# Pseudomonas aeruginosa cysG (Siroheme synthase)

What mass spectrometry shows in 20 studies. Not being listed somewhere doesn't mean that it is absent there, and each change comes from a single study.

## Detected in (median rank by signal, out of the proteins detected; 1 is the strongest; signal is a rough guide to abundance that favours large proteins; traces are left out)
  cultured cells (Pseudomonas aeruginosa with Pseudomonas phage WCHPA-P1): rank 790 of 3400 (1 study)
  cultured cells (Pseudomonas aeruginosa with Pseudomonas phage phiKZ): rank 1100 of 3000 (2 studies, 1000 to 1200)
  cultured cells: rank 1100 of 2700 (18 studies, middle half 910 to 1500)
  pellicle biofilm: rank 1200 of 1800 (1 study)
  intracellular in epithelial cells (Pseudomonas aeruginosa with Homo sapiens): rank 2900 of 4200 (1 study)

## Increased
  nutrient-replete growth vs 48 h nitrogen starvation [Pseudomonas aeruginosa UCBPP-PA14 cells in MOPS minimal medium]: 2.4x (n=4)